NP_001292544.2 (ubiquitin carboxyl-terminal hydrolase isozyme L5) in Gallus gallus

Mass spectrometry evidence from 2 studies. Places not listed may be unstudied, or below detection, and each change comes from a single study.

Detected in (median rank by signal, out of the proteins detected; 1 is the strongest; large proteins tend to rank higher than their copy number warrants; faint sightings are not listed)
  DF-1 cells (Gallus gallus with Infectious bursal disease virus) — #470 of 2900 (1 study)
  DF-1 cells — #480 of 2800 (1 study)
  egg tooth — #760 of 1400 (1 study)
  upper beak epithelium — #800 of 1500 (1 study)